# At1g62080 UPF0540 protein At1g62080 in Arabidopsis thaliana

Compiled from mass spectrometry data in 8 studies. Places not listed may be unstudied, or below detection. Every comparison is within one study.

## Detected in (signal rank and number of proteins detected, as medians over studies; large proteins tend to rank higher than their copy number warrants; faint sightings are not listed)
seed; no. 1200 of 4600 (2 studies, 280 to 2200)
dry seed; no. 1300 of 2800 (1 study)

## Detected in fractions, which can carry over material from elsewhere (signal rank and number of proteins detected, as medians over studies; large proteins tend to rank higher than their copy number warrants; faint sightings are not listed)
seed, polysomes; no. 250 of 5300 (1 study)
seed, monosomes; no. 620 of 6300 (1 study)

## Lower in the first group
imbibed (48 h) vs after-ripened seeds, monosomal fraction — seeds of Arabidopsis thaliana accession Col-0 — 20× (n=3)
imbibed (48 h) vs freshly harvested seeds, polysomal fraction — seeds of Arabidopsis thaliana accession Col-0 — 23× (n=3)

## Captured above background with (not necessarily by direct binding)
GFP-AGO1 pull-down vs Col-0 (no GFP) control pull-down, both after 1 h at 37°C — anti-GFP pull-downs from Arabidopsis thaliana seedlings — 7× (n=4)
PININ-TurboID vs TurboID-YFP control — streptavidin pull-downs from 10-day-old Arabidopsis thaliana seedlings — quantified only in PININ-TurboID (n=3)
histone H2B-TurboID pull-down vs nuclear TurboID-YFP control — biotin-labelled streptavidin pull-downs from transgenic Arabidopsis thaliana seedlings expressing nuclear TurboID-YFP — 3× (n=3)
RSB-TurboID pull-down vs YFP-TurboID control — streptavidin pull-downs from biotin-treated Arabidopsis thaliana seedlings expressing TurboID fusions — quantified only in RSB-TD (n=3)